Title: Blood serum proteins of Atlantic salmon sampled before and after Paramoeba perurans challenge (rows 1–222 of 445)

Serum was taken from the caudal-vein blood of Atlantic salmon before and at several days after experimental inoculation with Paramoeba perurans. This ectoparasitic amoeba causes amoebic gill disease, which thickens the gill epithelium and fuses the gill lamellae. Samples from all timepoints are pooled here to describe what salmon serum contains.

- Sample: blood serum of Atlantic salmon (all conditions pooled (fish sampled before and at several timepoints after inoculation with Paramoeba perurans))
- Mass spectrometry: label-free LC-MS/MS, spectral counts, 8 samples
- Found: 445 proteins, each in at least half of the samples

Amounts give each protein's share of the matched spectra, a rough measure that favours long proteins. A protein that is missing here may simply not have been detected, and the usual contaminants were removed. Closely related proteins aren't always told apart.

Complement C3 (LOC106595495) [A0A1S3QRL5]: 4%; Albumin 2 (alb2) [Q03156]: 3.5%; Apolipoprotein A-I isoform X1 (A0A1S3NQ06): 3.2%; Serotransferrin (tfa) [A0A1S3R1S1]: 3.1%; Apolipoprotein B-100 isoform X1 (apobb.1) [A0A1S3M8X5]: 2.9%; Complement C5 isoform X1 (c5) [A0A1S3PRG9]: 1.8%; Apolipoprotein B-100 (apoba) [A0A1S3SQ44]: 1.8%; Hemopexin (hpxa) [A0A1S3PQV6]: 1.6%; Alpha-2-macroglobulin (LOC106580921) [A0A1S3NRT6]: 1.5%; Complement factor H (LOC106595673) [A0ABM3CBC1]: 1.5%; Complement C3 isoform X1 (LOC106564830) [A0A1S3L7F1]: 1.5%; Apolipoprotein A-I (APOA1) [B5XBH3]: 1.4%; Fibronectin (LOC106593628) [A0ABM3D587]: 1.4%; Apolipoprotein B-100 (LOC106571178) [A0A1S3M854]: 1.4%; Venom factor isoform X1 (LOC106592053) [A0ABM3DZ83]: 1.3%; Complement C4 (LOC106573398) [A0ABM3EVL7]: 1.3%; Fibrinogen alpha chain (LOC106578169) [A0A1S3N9Y0]: 1.1%; Alpha-2-macroglobulin isoform X1 (LOC106612536) [A0ABM3FAW8]: 1.1%; ferroxidase (cp) [A0A1S3KL83]: 1%.
Fibrinogen gamma chain (fgg) [A0A1S3RF10]: 1%; Complement C3 (LOC106569365) [A0A1S3LZ12]: 0.99%; Hemopexin (hpxb) [A0A1S3MVQ2]: 0.98%; Plasminogen (plg) [A0A1S3S8H0]: 0.94%; Fibrinogen beta chain (LOC106578170) [A0A1S3NAJ7]: 0.93%; Alpha-2-macroglobulin (LOC106580937) [A0ABM3DLD8]: 0.92%; Alpha-1-antitrypsin homolog (LOC106608112) [A0A1S3SAE4]: 0.91%; EGF-like domain-containing protein (LOC106606371) [A0A1S3S0Q1]: 0.85%; Prothrombin (LOC106561958) [A0A1S3KUC3]: 0.81%; Fetuin B (fetub) [A0A1S3KK24]: 0.79%; C3/C5 convertase (LOC106563698) [A0A1S3L2E5]: 0.77%; Complement component C9 (c9) [A0A1S3LT49]: 0.77%; C3/C5 convertase (LOC106602980) [A0A1S3RH23]: 0.75%; complement C3 (LOC106586139) [A0A1S3PMF1]: 0.75%; complement factor I (cfi) [A0ABM3EF61]: 0.7%; Cystein proteinase inhibitor protein salarin (salarin) [Q70SU8]: 0.65%; Albumin 1 (alb1) [P21848]: 0.64%; Lectin (LOC106597314) [A0A1S3QVR5]: 0.6%; Inter-alpha-trypsin inhibitor heavy chain H2 (LOC106576198) [A0A1S3N022]: 0.6%.
Inter-alpha-trypsin inhibitor heavy chain H3 isoform X1 (LOC106565161) [A0A1S3L906]: 0.59%; Apolipoprotein A-II (LOC106605687) [A0A1S3RYP1]: 0.59%; Complement component C6 (CO6) [C0H9G0]: 0.58%; Beta-2-glycoprotein 1 (LOC106585643) [A0A1S3PIP9]: 0.57%; trypsin (habp2) [A0A1S3N3C0]: 0.54%; Complement component C7 (CO7) [B5X0R1]: 0.53%; Apolipoprotein Eb (apoeb) [A0A1S3N6Y0]: 0.52%; Fibrinogen alpha chain isoform X1 (fga) [A0A1S3SBW9]: 0.49%; Coagulation factor VIIi (f7i) [A0ABM3D8P3]: 0.48%; Complement factor H-like (LOC106598656) [A0ABM3EHC4]: 0.47%; Complement component C8 beta chain (c8b) [A0A1S3R506]: 0.47%; Plasminogen (LOC106571394) [A0A1S3MAB2]: 0.47%; Uncharacterized protein isoform X1 (LOC106605344) [A0A1S3RWS0]: 0.46%; Alpha-2-macroglobulin isoform X1 (LOC106612540) [A0ABM3FAX4]: 0.46%; Complement C4-B (LOC106581002) [A0A1S3NRS7]: 0.44%; Alpha-2-HS-glycoprotein 1 (ahsg1) [A0A1S3KKE9]: 0.44%; Antithrombin-III (antithrombin) [Q9PTA8]: 0.44%; Apolipoprotein A-IV-like (LOC106605691) [A0A1S3RXT5]: 0.43%; Kininogen (LOC106584303) [A0A1S3PBB7]: 0.42%.
Complement factor H (cfhl5) [A0ABM3CBB4]: 0.42%; Plasma protease C1 inhibitor isoform X1 (LOC106609962) [A0ABM3F5N5]: 0.42%; Angiotensinogen (ANGT) [B5X4A7]: 0.42%; Carboxylic ester hydrolase (ces3) [A0A1S3KM69]: 0.42%; Alpha-2-HS-glycoprotein 2 (ahsg2) [A0A1S3R078]: 0.41%; C3/C5 convertase (si:ch1073-280e3.1) [A0A1S3NRD5]: 0.41%; Sex hormone-binding globulin (shbg) [A0A1S3N6W1]: 0.4%; Glyceraldehyde-3-phosphate dehydrogenase (gapdh) [Q2A665]: 0.37%; Beta-enolase (LOC100196671) [A0A1S2X522]: 0.37%; Uncharacterized protein (LOC106570873) [A0ABM3CXL7]: 0.36%; Inter-alpha-trypsin inhibitor heavy chain H3 (LOC106565822) [A0A1S3LD30]: 0.36%; Integrin beta (LOC106583976) [A0ABM3DH16]: 0.36%; Scavenger receptor cysteine-rich type 1 protein M130 isoform X1 (LOC106570622) [A0A1S3M5V7]: 0.35%; Inter-alpha-trypsin inhibitor heavy chain H3 isoform X1 (LOC106583443) [A0A1S3P657]: 0.35%; Proteoglycan 4 isoform X1 (LOC106584136) [A0A1S3PA95]: 0.35%; Protein AMBP (AMBP) [B5XD04]: 0.35%; creatine kinase (ckm2) [B5DGP0]: 0.34%; C3/C5 convertase (LOC106569366) [A0ABM3CUK0]: 0.34%; Uncharacterized protein LOC106573538 (LOC106573538) [A0A1S3MLN9]: 0.32%.
Complement component C8 alpha chain (c8a) [A0A1S3LZ65]: 0.32%; C type lectin receptor B isoform X1 (LOC100136447) [A0ABM3ERE1]: 0.31%; Uncharacterized protein isoform X1 (LOC106581121) [A0A1S3NSH8]: 0.31%; Alpha-1,4 glucan phosphorylase (pygma) [A0A1S3L2W8]: 0.3%; Hepatocyte growth factor-like protein isoform X1 (LOC106566001) [A0A1S3LE48]: 0.3%; Alpha-2-macroglobulin (LOC106612537) [A0ABM3FAY5]: 0.29%; Heparin cofactor 2 (LOC106580206) [A0A1S3NM66]: 0.29%; complement subcomponent C1r (c1r) [A0ABM3DC40]: 0.29%; Ectonucleotide pyrophosphatase/phosphodiesterase family member 2 isoform X1 (LOC100380685) [A0A1S3M2P8]: 0.28%; Actin, cytoplasmic 1 (actb) [O42161]: 0.28%; Sulfhydryl oxidase (LOC106584316) [A0A1S3PBL0]: 0.27%; Vitamin K-dependent protein C (proc) [A0A1S3LUK3]: 0.27%; Apolipoprotein C-I (apoc1) [A0A1S3N6L4]: 0.27%; Transferrin receptor protein 1 (tfr1a) [A0A1S3QWQ7]: 0.26%; Uncharacterized protein si:ch1073-126c3.2 (si:ch1073-126c3.2) [A0A1S3SDM0]: 0.25%; Coagulation factor IX (f9b) [A0A1S3RIB5]: 0.25%; Protein AMBP (LOC100136563) [A0A1S3LTN7]: 0.25%; Heavy metal-binding protein HIP isoform X1 (LOC123743801) [A0ABM3F4X4]: 0.25%; Hemoglobin subunit beta-1 (LOC106601073) [A0A1S3R9N1]: 0.24%.
Protein LEG1 homolog (LOC106571352) [A0A1S3M9N9]: 0.23%; Nucleoside diphosphate kinase (nme1) [B5DGC6]: 0.23%; Thyroxine-binding globulin (LOC106580072) [A0A1S3NL72]: 0.23%; Protein Z-dependent protease inhibitor (serpina10b) [A0A1S3SPJ9]: 0.23%; Pyruvate kinase (pk) [B5DGU1]: 0.23%; Complement C3 (LOC106605128) [A0ABM3ETF7]: 0.22%; ferroxidase (f5) [A0A1S3NXF1]: 0.22%; LOW QUALITY PROTEIN: uncharacterized protein (LOC106601675) [A0ABM3EK03]: 0.22%; Fibrinogen beta chain (LOC106590856) [A0A1S3QC25]: 0.21%; Beta-2-glycoprotein 1 (LOC106564885) [A0A1S3L7B6]: 0.21%; Triosephosphate isomerase (LOC106583351) [A0A1S3P5Q0]: 0.21%; N-acetylmuramoyl-L-alanine amidase (LOC106564993) [A0A1S3L7S4]: 0.21%; Insulin-like growth factor-binding protein complex acid labile subunit (LOC106607361) [A0A1S3S5X3]: 0.2%; Albumin 2-like (LOC106570911) [A0A1S3M7K5]: 0.2%; Mannan-binding lectin serine protease 2 (LOC106597909) [A0A1S3QWE3]: 0.2%; Fish-egg lectin isoform X1 (fel) [A0ABM3F1X3]: 0.2%; Apolipoprotein C-I isoform X1 (A0A1S3RYY8): 0.19%; Lumican (LOC106576454) [A0A1S3SET5]: 0.19%; Serotransferrin (LOC106599563) [A0A1S3R1U4]: 0.19%.
Leukocyte cell-derived chemotaxin-2 isoform X1 (LOC106604583) [A0A1S3RSY3]: 0.19%; Hemoglobin subunit alpha (hba) [P11251]: 0.19%; GDH/6PGL endoplasmic bifunctional protein (LOC106582765) [A0A1S3P282]: 0.19%; Hemoglobin subunit alpha-4 (HBA4) [B5X746]: 0.19%; Beta-2-glycoprotein 1 (APOH) [C0H7U1]: 0.18%; MHC class I antigen (Sasa-ULA) [A7KIK0]: 0.18%; Plasma protease C1 inhibitor (LOC106602690) [A0A1S3RGH0]: 0.18%; von Willebrand factor (vwf) [A0ABM3CDC4]: 0.18%; Properdin (LOC106566833) [A0A1S3LII4]: 0.18%; Apolipoprotein Ea (apoea) [A0A1S3M355]: 0.17%; trypsin (LOC101448046) [M4V2E4]: 0.17%; Protein LEG1 homolog (LOC106607754) [A0A1S3S853]: 0.17%; Glucose-6-phosphate isomerase (LOC106587569) [A0A1S3PV75]: 0.17%; coagulation factor Xa (f10) [A0A1S3MXE9]: 0.17%; Pentraxin family member (CRP) [B5X672]: 0.17%; Vitronectin (LOC106581031) [A0A1S3NSE7]: 0.17%; Apolipoprotein Eb (LOC106605689) [A0A1S3RXT3]: 0.17%; 72 kDa type IV collagenase (LOC106562416) [A0A1S3KVU5]: 0.17%; Phosphoglycerate mutase (LOC100194644) [B5DGT9]: 0.16%.
Pentraxin family member (LOC100136583) [P79905]: 0.16%; Type-4 ice-structuring protein LS-12 (AFP4) [B9EPP5]: 0.16%; L-rhamnose-binding lectin CSL1 isoform X1 (LOC106608489) [A0A1S3SC33]: 0.15%; C4b-binding protein alpha chain-like isoform X1 (LOC106612146) [A0ABM3FA09]: 0.15%; Haptoglobin-like (LOC106598822) [A0A1S3R0A6]: 0.15%; Phosphoglycerate kinase (pgk1) [B5DFX8]: 0.15%; Apolipoprotein A-II (apoa2) [A0A1S3N7Q2]: 0.15%; Carboxypeptidase N subunit 2 (zgc:153913) [A0A1S3QZ02]: 0.15%; Lactose-binding lectin l-2 (AJL2) [Q800Z5]: 0.15%; Cadherin-1 (LOC106587268) [A0A1S3PUT7]: 0.15%; Alpha-2-antiplasmin isoform X1 (LOC106581172) [A0ABM3DLQ9]: 0.15%; Mannose-binding protein C (MBL2) [B5XEZ1]: 0.15%; Antithrombin-III (LOC106613587) [A0A1S3T4H3]: 0.14%; MHC class I antigen (Sasa-ZBA) [D0UGE1]: 0.14%; creatine kinase (ckm1) [B5DGN9]: 0.14%; Saxitoxin and tetrodotoxin-binding protein 1 (LOC106611802) [A0A1S3SU51]: 0.14%; Leucine-rich alpha-2-glycoprotein isoform X1 (LOC106571173) [A0A1S3M888]: 0.14%; Fructose-bisphosphate aldolase A (B5DGM7): 0.14%; Inter-alpha-trypsin inhibitor heavy chain H2 (LOC106609267) [A0A1S3SG78]: 0.13%.
Saxitoxin and tetrodotoxin-binding protein 2 (LOC106604696) [A0A1S3RTD1]: 0.13%; L-lactate dehydrogenase (LOC106573043) [A0A1S3MJX7]: 0.13%; Alpha-2-antiplasmin-like (LOC106603572) [A0A1S3RM62]: 0.13%; Fibulin-1 (FBLN1) [B5X3N0]: 0.13%; NAD(P)(+)--arginine ADP-ribosyltransferase (LOC106602776) [A0A1S3RFN6]: 0.13%; Uncharacterized protein isoform X1 (LOC106581124) [A0ABM3DIW4]: 0.13%; Ribonuclease-like 3 (LOC106604501) [A0A1S3RS25]: 0.12%; Heme-binding protein 2 (LOC106600933) [A0A1S3R7V2]: 0.12%; Zona pellucida sperm-binding protein 3 (LOC100380781) [A0A1S3KPB9]: 0.12%; Basement membrane-specific heparan sulfate proteoglycan core protein (LOC106592278) [A0ABM3CJF6]: 0.12%; Coagulation factor IX (FA9) [C0HAI5]: 0.12%; Histone H3-like (LOC123725508) [A0ABM3CL76]: 0.12%; Microfibril-associated glycoprotein 4-like isoform X1 (LOC106591053) [A0A1S3QCJ5]: 0.12%; Catechol O-methyltransferase domain-containing protein 1-like (LOC106577229) [A0A1S3N5N5]: 0.12%; calcium/calmodulin-dependent protein kinase (LOC100380644) [A0A1S3SCI3]: 0.12%; Alpha-amylase (LOC100136478) [A0ABM3EGJ1]: 0.12%; Inter-alpha-trypsin inhibitor heavy chain H3 (LOC106582936) [A0A1S3P3C3]: 0.12%; Kininogen-1 (LOC106613935) [A0A1S3T6N2]: 0.12%; Hepatocyte growth factor-like protein (LOC106582772) [A0A1S3P228]: 0.12%.
Lipocalin (LOC106590529) [A0A1S3QB59]: 0.12%; Phosphoglucomutase-1 isoform X1 (LOC100194572) [A0A1S3P970]: 0.11%; Prothrombin (LOC106587117) [A0A1S3PSI5]: 0.11%; Parvalbumin (pvalb1) [E0WD98]: 0.11%; Carbonic anhydrase (CAHZ) [B5X3I8]: 0.11%; chitinase (LOC106577510) [A0A1S3N6L1]: 0.11%; Properdin-like (LOC106572045) [A0A1S3MDI6]: 0.11%; Thyroxine-binding globulin (LOC106585699) [A0A1S3PJY5]: 0.11%; Cerebellin-2 (LOC123727253) [A0ABM3CYA5]: 0.11%; protein-glutamine gamma-glutamyltransferase (F13A) [C0H9Z9]: 0.11%; Heparin cofactor 2 (LOC106603687) [A0A1S3RLE8]: 0.11%; A disintegrin and metalloproteinase with thrombospondin motifs 13 (adamts13) [A0A1S3NJZ7]: 0.11%; Nucleoside diphosphate kinase (NDKA) [B5XCJ8]: 0.1%; Fibronectin (LOC100380696) [A0ABM3D8R4]: 0.1%; Carboxypeptidase B2 (LOC106574315) [A0A1S3MQX7]: 0.099%; Olfactomedin-4 (si:ch211-194m7.8) [A0A1S3KM81]: 0.098%; Galectin-3-binding protein (LG3BP) [B5X3W8]: 0.098%; Lysozyme g (lysG) [A6PZ97]: 0.097%; Phosphatidylcholine-sterol acyltransferase (lcat) [A0A1S3KMB6]: 0.095%.
Thrombospondin-4a (thbs4a) [A0A1S3PF42]: 0.095%; Microfibril-associated glycoprotein 4 (MFAP4) [B5XCK0]: 0.095%; Apolipoprotein A-IV (LOC106577505) [A0A1S3N6W3]: 0.093%; Histone H2B (LOC123725501) [A0ABM3CL84]: 0.092%; Betaine--homocysteine S-methyltransferase 1 (bhmt) [A0A1S3LST5]: 0.092%; Transaldolase (LOC106587773) [A0ABM3E089]: 0.089%; Apolipoprotein M (LOC123727780) [A0ABM3D219]: 0.088%, detected in 7 of 8; Malate dehydrogenase (MDHC) [B5X2Q1]: 0.088%; Apolipoprotein M (apom) [A0A1S3NZG5]: 0.087%; Plastin-2 (LOC106586483) [A0A1S3PNW8]: 0.086%; Complement C1q subcomponent subunit B (C1QB) [C0HBS7]: 0.085%; Plasma retinol-binding protein II (LOC106578982) [A0A1S3NEB8]: 0.085%; Vitamin K-dependent protein Z (prozb) [A0A1S3MXU2]: 0.084%; Beta-2-glycoprotein 1 (LOC106564884) [A0A1S3L7A3]: 0.081%; Aminopeptidase W07G4.4 (LOC106580446) [A0A1S3NP26]: 0.081%; Complement C1q-like protein 2 isoform X1 (LOC106601034) [A0A1S3R8C1]: 0.078%; Glutathione S-transferase A (GSTA) [B9EM96]: 0.078%; Cholesteryl ester transfer protein (LOC106560849) [A0A1S3KM58]: 0.078%; Multiple inositol polyphosphate phosphatase 1 (LOC106577007) [A0A1S3N460]: 0.078%.
Complement C1q subcomponent subunit B (LOC106597563) [A0A1S3QRS8]: 0.078%; Alpha-2-antiplasmin isoform X1 (LOC106612935) [A0A1S3T0F6]: 0.078%; Coagulation factor IX (f9a) [A0A1S3STQ4]: 0.078%; Pigment epithelium-derived factor (LOC106603571) [A0A1S3RKU6]: 0.077%; Beta-2-microglobulin (LOC106609830) [A0ABM3EFZ3]: 0.077%; Vitronectin b isoform X1 (vtnb) [A0ABM3EP01]: 0.077%, detected in 7 of 8; Vitamin K-dependent protein S isoform X1 (LOC106612582) [A0A1S3SYC9]: 0.076%; Ependymin-1 (EPD1) [B5X8W5]: 0.076%; lysozyme (LYSC2) [B5XA65]: 0.074%; Adenylyl cyclase-associated protein (CAP1) [B5X2E1]: 0.071%; Latexin (LXN) [B5X2I6]: 0.071%; Complement C1q subcomponent subunit C (c1qc) [A0ABM3CI90]: 0.071%; Ectonucleotide pyrophosphatase/phosphodiesterase family member 2 (enpp2l) [A0ABM3E2E4]: 0.071%, detected in 7 of 8.

The most abundant entries are typical liver-made plasma proteins: several complement C3 forms, C5, C4 and factor H, albumins, apolipoproteins A-I and B-100, serotransferrin, hemopexin and alpha-2-macroglobulins. Salmonids carry extra copies of many genes after their lineage's genome duplication, which is why several C3, hemopexin and apolipoprotein paralogues appear separately. Fibrinogen chains are still detected despite clotting.